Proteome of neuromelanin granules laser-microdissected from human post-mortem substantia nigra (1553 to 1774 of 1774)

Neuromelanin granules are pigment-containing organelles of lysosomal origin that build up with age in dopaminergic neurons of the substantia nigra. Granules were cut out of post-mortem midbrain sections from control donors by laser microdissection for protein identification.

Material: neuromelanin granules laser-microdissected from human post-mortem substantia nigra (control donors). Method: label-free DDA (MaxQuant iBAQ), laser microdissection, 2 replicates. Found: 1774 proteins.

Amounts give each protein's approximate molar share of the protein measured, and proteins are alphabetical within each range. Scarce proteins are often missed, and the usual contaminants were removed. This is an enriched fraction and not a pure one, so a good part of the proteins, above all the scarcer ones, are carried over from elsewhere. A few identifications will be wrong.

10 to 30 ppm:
- ACOT9 Acyl-coenzyme A thioesterase 9, mitochondrial	known location: mitochondrion
- AMPD2 AMP deaminase 2
- APP Amyloid-beta precursor protein	known location: cell membrane and membrane
- ARFGAP2 ADP-ribosylation factor GTPase-activating protein 2	known location: cytoplasm and Golgi
- BLVRA Biliverdin reductase A	known location: cytoplasm and cytosol
- CAMK1 Calcium/calmodulin-dependent protein kinase type 1	known location: cytoplasm and nucleus
- CAPN2 Calpain-2 catalytic subunit	known location: cytoplasm and cell membrane
- COPG1 Coatomer subunit gamma-1	known location: cytoplasm and Golgi
- COPS4 COP9 signalosome complex subunit 4	known location: cytoplasm and nucleus
- CPNE5/CPNE8/CPNE9 Copine-5	known location: perikaryon and cell projection
- DBN1 Drebrin	known location: cytoplasm and cell projection
- EIF4G3 Eukaryotic translation initiation factor 4 gamma 3
- FAM98A Protein FAM98A
- G6PD Glucose-6-phosphate 1-dehydrogenase	known location: cytoplasm and cytosol
- GAD1 Glutamate decarboxylase 1
- HEXB Beta-hexosaminidase subunit beta	known location: lysosome and cytoplasmic vesicle
- KIF1A Kinesin-like protein KIF1A	known location: cytoplasm and cytoskeleton
- LARP1 La-related protein 1	known location: cytoplasm and cytoplasmic granule
- MESD LRP chaperone MESD	known location: endoplasmic reticulum
- MFF Mitochondrial fission factor	known location: mitochondrion and peroxisome
- MRPS27 Small ribosomal subunit protein mS27	known location: cytoplasm and mitochondrion
- MSI1 RNA-binding protein Musashi homolog 1	known location: cytoplasm and nucleus
- MTCL3 Microtubule cross-linking factor 3	known location: membrane
- OGT UDP-N-acetylglucosamine--peptide N-acetylglucosaminyltransferase 110 kDa subunit	known location: nucleus and cytoplasm
- PDE10A cAMP and cAMP-inhibited cGMP 3',5'-cyclic phosphodiesterase 10A	known location: cytoplasm and cytosol
- PLPBP Pyridoxal phosphate homeostasis protein
- RHOT1 Mitochondrial Rho GTPase 1	known location: mitochondrion
- SEC24C Protein transport protein Sec24C	known location: cytoplasmic vesicle and copii-coated vesicle membrane
- SPART Spartin	known location: cytoplasm and midbody
- SPP1 Osteopontin	known location: secreted
- TGM2 Protein-glutamine gamma-glutamyltransferase 2	known location: cytoplasm and cytosol
- TM9SF4 Transmembrane 9 superfamily member 4	known location: membrane and Golgi
- TMX2 Thioredoxin-related transmembrane protein 2	known location: endoplasmic reticulum and mitochondrion
- TNPO2 Transportin-2	known location: cytoplasm and nucleus
- TUBA8 Tubulin alpha-8 chain	known location: cytoplasm and cytoskeleton
- WDR7 WD repeat-containing protein 7

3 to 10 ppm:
- ABCF1 ATP-binding cassette sub-family F member 1	known location: cytoplasm and nucleus
- ACO1 Cytoplasmic aconitate hydratase	known location: cytoplasm and cytosol
- ACOX1 Peroxisomal acyl-coenzyme A oxidase 1	known location: peroxisome
- ACTR10 Actin-related protein 10	known location: cytoplasm and cytoskeleton
- ADAM23 Disintegrin and metalloproteinase domain-containing protein 23	known location: cell membrane and secreted
- ADK Adenosine kinase	known location: nucleus and cytoplasm
- AGL Glycogen debranching enzyme	known location: cytoplasm
- ARFGEF3 Brefeldin A-inhibited guanine nucleotide-exchange protein 3	known location: cytoplasm and cytoplasmic vesicle
- ATAD3A ATPase family AAA domain-containing protein 3A	known location: mitochondrion
- ATP13A2 Polyamine-transporting ATPase 13A2	known location: lysosome and late endosome membrane
- ATP2C1 Calcium-transporting ATPase type 2C member 1	known location: Golgi
- C2CD2L Phospholipid transfer protein C2CD2L	known location: endoplasmic reticulum and cell membrane
- C4A/C4B Complement C4-A	known location: secreted and synapse
- CAPRIN2 Caprin-2	known location: cytoplasm and mitochondrion
- CARS1 Cysteine--tRNA ligase, cytoplasmic	known location: cytoplasm
- CASKIN1 Caskin-1	known location: cytoplasm
- CCDC22 Coiled-coil domain-containing protein 22	known location: endosome and cytoplasm
- CCDC47 PAT complex subunit CCDC47	known location: endoplasmic reticulum and rough endoplasmic reticulum membrane
- CDH2 Cadherin-2	known location: cell membrane and sarcolemma
- CKAP5 Cytoskeleton-associated protein 5	known location: cytoplasm and cytoskeleton
- CLASP2 CLIP-associating protein 2	known location: cytoplasm and cytoskeleton
- CLIC1 Chloride intracellular channel protein 1	known location: nucleus and cytoplasm
- COL1A1 Collagen alpha-1(I) chain	known location: secreted and extracellular space
- COL4A1 Collagen alpha-1(IV) chain	known location: secreted and extracellular space
- COL4A2 Collagen alpha-2(IV) chain	known location: secreted and extracellular space
- COMMD4 COMM domain-containing protein 4	known location: cytoplasm and nucleus
- COMT Catechol O-methyltransferase	known location: cytoplasm and cell membrane
- CORO1B Coronin-1B	known location: cytoplasm and cytoskeleton
- CPPED1 Serine/threonine-protein phosphatase CPPED1	known location: cytoplasm
- CSE1L Exportin-2	known location: cytoplasm and nucleus
- CTNND2 Catenin delta-2	known location: nucleus and cell junction
- CUL3 Cullin-3	known location: nucleus and Golgi
- DBT Lipoamide acyltransferase component of branched-chain alpha-keto acid dehydrogenase complex, mitochondrial	known location: mitochondrion
- DHX15 ATP-dependent RNA helicase DHX15	known location: nucleus and nucleolus
- DIRAS2 GTP-binding protein Di-Ras2	known location: cell membrane
- DNAJA4 DnaJ homolog subfamily A member 4	known location: membrane
- DNAJC3 DnaJ homolog subfamily C member 3	known location: endoplasmic reticulum
- DPM1 Dolichol-phosphate mannosyltransferase subunit 1	known location: endoplasmic reticulum
- DYNC1I2 Cytoplasmic dynein 1 intermediate chain 2	known location: cytoplasm and cytoskeleton
- ECHDC1 Ethylmalonyl-CoA decarboxylase	known location: cytoplasm and cytosol
- ECSIT Evolutionarily conserved signaling intermediate in Toll pathway, mitochondrial	known location: cytoplasm and nucleus
- EEA1 Early endosome antigen 1	known location: cytoplasm and early endosome membrane
- EMC1 ER membrane protein complex subunit 1
- EML2 EMAP like 2
- ENPP6 Glycerophosphocholine cholinephosphodiesterase ENPP6	known location: cell membrane
- ERLEC1 Endoplasmic reticulum lectin 1	known location: endoplasmic reticulum
- FAF2 FAS-associated factor 2	known location: cytoplasm and lipid droplet
- FAM98B Protein FAM98B	known location: nucleus and cytoplasm
- FBLL1 RNA 2'-O-methyltransferase FBLL1	known location: nucleus and nucleolus
- FERMT2 Fermitin family homolog 2	known location: cytoplasm and cell cortex
- FLNA Filamin-A	known location: cytoplasm and cell cortex
- FLNB Filamin-B	known location: cytoplasm and cell cortex
- FMR1 Fragile X messenger ribonucleoprotein 1	known location: cytoplasm and cytoplasmic ribonucleoprotein granule
- G3BP1 Ras GTPase-activating protein-binding protein 1	known location: cytoplasm and cytosol
- GALNT2 Polypeptide N-acetylgalactosaminyltransferase 2	known location: Golgi and secreted
- GBF1 Golgi-specific brefeldin A-resistance guanine nucleotide exchange factor 1	known location: Golgi and endoplasmic reticulum
- GCLC Glutamate--cysteine ligase catalytic subunit
- GET4 Golgi to ER traffic protein 4 homolog	known location: cytoplasm and cytosol
- GFM1 Elongation factor G, mitochondrial	known location: mitochondrion
- GFPT1 Glutamine--fructose-6-phosphate aminotransferase [isomerizing] 1
- GIT1 ARF GTPase-activating protein GIT1	known location: cytoplasm and synapse
- GLG1 Golgi apparatus protein 1	known location: Golgi and cytoplasm
- GNA13 Guanine nucleotide-binding protein subunit alpha-13	known location: cell membrane and melanosome
- GRIA2 Glutamate receptor 2	known location: cell membrane and postsynaptic cell membrane
- GRK2 Beta-adrenergic receptor kinase 1	known location: cytoplasm and cell membrane
- GSDME Gasdermin-E	known location: cell membrane and cytoplasm
- H7C417 CRAL-TRIO domain-containing protein
- HEXA Beta-hexosaminidase subunit alpha	known location: lysosome
- HNMT Histamine N-methyltransferase	known location: cytoplasm
- HNRNPAB Heterogeneous nuclear ribonucleoprotein A/B	known location: nucleus and cytoplasm
- HNRNPF Heterogeneous nuclear ribonucleoprotein F	known location: nucleus and nucleoplasm
- HNRNPUL2 Heterogeneous nuclear ribonucleoprotein U-like protein 2	known location: nucleus
- HP1BP3 Heterochromatin protein 1-binding protein 3	known location: nucleus and chromosome
- HSPA13 Heat shock 70 kDa protein 13	known location: microsome and endoplasmic reticulum
- KIF13B Kinesin-like protein KIF13B	known location: cytoplasm and cytoskeleton
- KIF2A Kinesin-like protein KIF2A	known location: cytoplasm and cytoskeleton
- KIF5C Kinesin heavy chain isoform 5C	known location: cytoplasm and cytoskeleton
- KPNA6/KPNA5 Importin subunit alpha-7
- LAMB2 Laminin subunit beta-2	known location: secreted and extracellular space
- LAMC1 Laminin subunit gamma-1	known location: secreted and extracellular space
- LGI1 Leucine-rich glioma-inactivated protein 1	known location: secreted and synapse
- LNPEP Leucyl-cystinyl aminopeptidase	known location: cell membrane and secreted
- LNPK Endoplasmic reticulum junction formation protein lunapark	known location: endoplasmic reticulum
- MADD MAP kinase-activating death domain protein	known location: cell membrane and cytoplasm
- MAP4 Microtubule-associated protein 4	known location: cytoplasm and cytoskeleton
- MAP4K4/TNIK/MINK1 Mitogen-activated protein kinase kinase kinase kinase 4	known location: cytoplasm
- MCU Calcium uniporter protein, mitochondrial	known location: mitochondrion
- MRPL22 Large ribosomal subunit protein uL22m	known location: mitochondrion
- MRPL38 Large ribosomal subunit protein mL38	known location: mitochondrion
- MRPS34 Small ribosomal subunit protein mS34	known location: mitochondrion
- MVP Major vault protein	known location: cytoplasm and nucleus
- MYH9 Myosin-9	known location: cytoplasm and cytoskeleton
- NCAN Neurocan core protein	known location: secreted
- NECAB2 N-terminal EF-hand calcium-binding protein 2	known location: cytoplasm and cell projection
- NEMF Ribosome quality control complex subunit NEMF	known location: cytoplasm and cytosol
- NENF Neudesin	known location: secreted and extracellular space
- NIF3L1 NIF3-like protein 1	known location: cytoplasm and nucleus
- NOP56 Nucleolar protein 56	known location: nucleus and nucleolus
- NUDT16L1 Tudor-interacting repair regulator protein	known location: nucleus
- OXR1 Oxidation resistance protein 1	known location: mitochondrion
- PAM Peptidyl-glycine alpha-amidating monooxygenase	known location: cytoplasmic vesicle and secretory vesicle membrane
- PARP1 Poly [ADP-ribose] polymerase 1	known location: chromosome and nucleus
- PGM3 Phosphoacetylglucosamine mutase
- PICALM Phosphatidylinositol-binding clathrin assembly protein	known location: cell membrane and membrane
- PIP4K2C Phosphatidylinositol 5-phosphate 4-kinase type-2 gamma	known location: endoplasmic reticulum and cytoplasm
- PPM1L Protein phosphatase 1L	known location: membrane
- PREP Prolyl endopeptidase	known location: cytoplasm
- PRKCSH Glucosidase 2 subunit beta	known location: endoplasmic reticulum
- PSMD5 26S proteasome non-ATPase regulatory subunit 5
- PTBP1 Polypyrimidine tract-binding protein 1	known location: nucleus
- PTCD3 Small ribosomal subunit protein mS39	known location: mitochondrion
- PTPRN Receptor-type tyrosine-protein phosphatase-like N	known location: membrane and cytoplasmic vesicle
- PUF60 Poly(U)-binding-splicing factor PUF60	known location: nucleus
- RAB11FIP5 Rab11 family-interacting protein 5	known location: cytoplasm and recycling endosome membrane
- RAB39B Ras-related protein Rab-39B	known location: cell membrane and cytoplasmic vesicle membrane
- RAB3GAP2 Rab3 GTPase-activating protein non-catalytic subunit	known location: cytoplasm and endoplasmic reticulum
- RALY RNA-binding protein Raly	known location: nucleus
- RBM14 RNA-binding protein 14	known location: nucleus and nucleolus
- RDX Radixin	known location: cell membrane and cytoplasm
- RMDN3 Regulator of microtubule dynamics protein 3	known location: mitochondrion and cytoplasm
- RMND1 Required for meiotic nuclear division protein 1 homolog	known location: mitochondrion
- RNF40 E3 ubiquitin-protein ligase BRE1B	known location: nucleus
- SEC23IP SEC23-interacting protein	known location: cytoplasmic vesicle and copii-coated vesicle membrane
- SF3B3 Splicing factor 3B subunit 3	known location: nucleus
- SHTN1 Shootin-1	known location: perikaryon and cell projection
- SLC25A46 Mitochondrial outer membrane protein SLC25A46	known location: mitochondrion
- SLIT1 Slit homolog 1 protein	known location: secreted
- SNTA1 Alpha-1-syntrophin	known location: cell membrane and sarcolemma
- SNX2 Sorting nexin-2	known location: early endosome membrane and cell projection
- SPTBN2 Spectrin beta chain, non-erythrocytic 2	known location: cytoplasm and cytoskeleton
- TAMM41 Phosphatidate cytidylyltransferase, mitochondrial	known location: mitochondrion
- TARS3 Threonine--tRNA ligase 2, cytoplasmic	known location: cytoplasm and nucleus
- TBCD Tubulin-specific chaperone D	known location: cell junction and tight junction
- TBRG4 FAST kinase domain-containing protein 4	known location: mitochondrion
- TIMM44 Mitochondrial import inner membrane translocase subunit TIM44	known location: mitochondrion
- TNPO1 Transportin-1	known location: cytoplasm and nucleus
- TPBG Trophoblast glycoprotein	known location: cell membrane
- TUBG1/TUBG2 Tubulin gamma-1 chain	known location: cytoplasm and cytoskeleton
- UBA2 SUMO-activating enzyme subunit 2	known location: cytoplasm and nucleus
- UBLCP1 Ubiquitin-like domain-containing CTD phosphatase 1	known location: nucleus
- UBQLN1 Ubiquilin-1	known location: cytoplasm and nucleus
- UGGT1 UDP-glucose:glycoprotein glucosyltransferase 1	known location: endoplasmic reticulum
- USP9X Ubiquitin carboxyl-terminal hydrolase 9X	known location: cytoplasm and cytosol
- VCL Vinculin	known location: cell membrane and cell junction
- VPS4B Vacuolar protein sorting-associated protein 4B	known location: late endosome membrane
- VWA5A von Willebrand factor A domain-containing protein 5A
- WASF1 Actin-binding protein WASF1	known location: cytoplasm and cytoskeleton
- WFS1 Wolframin	known location: endoplasmic reticulum and cytoplasmic vesicle
- XPNPEP1 Xaa-Pro aminopeptidase 1	known location: cytoplasm and cytosol
- ZNF326 DBIRD complex subunit ZNF326	known location: nucleus

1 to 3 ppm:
- ABCB7 Iron-sulfur clusters transporter ABCB7, mitochondrial	known location: mitochondrion
- ADAR Double-stranded RNA-specific adenosine deaminase	known location: cytoplasm and nucleus
- AHNAK Neuroblast differentiation-associated protein AHNAK	known location: nucleus
- ANLN Anillin	known location: nucleus and cytoplasm
- ARHGEF7 Rho guanine nucleotide exchange factor 7	known location: cell junction and focal adhesion
- ASNS Asparagine synthetase [glutamine-hydrolyzing]
- BSN Protein bassoon	known location: cytoplasm and presynaptic active zone
- CNTNAP2 Contactin-associated protein-like 2	known location: membrane and cell projection
- DAP3 Small ribosomal subunit protein mS29	known location: mitochondrion
- DCHS1 Protocadherin-16	known location: cell membrane
- DST Dystonin	known location: cytoplasm and cytoskeleton
- EIF4G2 Eukaryotic translation initiation factor 4 gamma 2
- EPB41 Protein 4.1	known location: cytoplasm and cytoskeleton
- ESYT2 Extended synaptotagmin-2	known location: cell membrane and endoplasmic reticulum
- EXOC4 Exocyst complex component 4	known location: midbody and midbody ring
- GOLGB1 Golgin subfamily B member 1	known location: Golgi
- GPHN Gephyrin	known location: postsynaptic cell membrane and cell membrane
- LRP1 Prolow-density lipoprotein receptor-related protein 1	known location: cell membrane and membrane
- MYH14 Myosin-14
- NAA15 N-alpha-acetyltransferase 15, NatA auxiliary subunit	known location: cytoplasm and nucleus
- PAK3 Serine/threonine-protein kinase PAK 3	known location: cytoplasm
- PRKDC DNA-dependent protein kinase catalytic subunit	known location: nucleus and nucleolus
- RABEP1 Rab GTPase-binding effector protein 1	known location: cytoplasm and early endosome
- RO60 RNA-binding protein RO60	known location: cytoplasm
- SCN2A Sodium channel protein type 2 subunit alpha	known location: cell membrane
- SKIC3 Superkiller complex protein 3	known location: cytoplasm and nucleus
- TLN1 Talin-1	known location: cell projection and ruffle membrane
- TLN2 Talin-2	known location: cytoplasm and cell junction
- TNS1/TNS3/TNS2 Tensin-1	known location: cell surface and cell junction
- USP7 Ubiquitin carboxyl-terminal hydrolase 7	known location: nucleus and cytoplasm
- VPS33A Vacuolar protein sorting-associated protein 33A	known location: cytoplasmic vesicle and late endosome membrane
- VPS45 Vacuolar protein sorting-associated protein 45	known location: Golgi and endosome membrane

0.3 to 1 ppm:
- DMXL2 DmX-like protein 2	known location: cytoplasmic vesicle and secretory vesicle
- PRPF8 Pre-mRNA-processing-splicing factor 8	known location: nucleus
- RRBP1 Ribosome-binding protein 1	known location: endoplasmic reticulum

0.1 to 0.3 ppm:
- MACF1 Microtubule-actin cross-linking factor 1, isoforms 1/2/3/4/5	known location: cytoplasm and cytoskeleton